## CG5554 CG5554, isoform A in Drosophila melanogaster

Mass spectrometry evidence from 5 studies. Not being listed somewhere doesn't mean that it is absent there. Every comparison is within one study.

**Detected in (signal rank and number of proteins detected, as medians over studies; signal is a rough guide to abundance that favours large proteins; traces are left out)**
  S2R+ cells | #390 of 4200 (1 study)
  whole body | #550 of 3100 (1 study)
  male accessory gland | #380 of 1500 (1 study)
  trachea | #420 of 700 (1 study)
  female reproductive tract | #680 of 1700 (1 study)
  head | #1500 of 5300 (1 study)
  midgut | #800 of 1400 (1 study)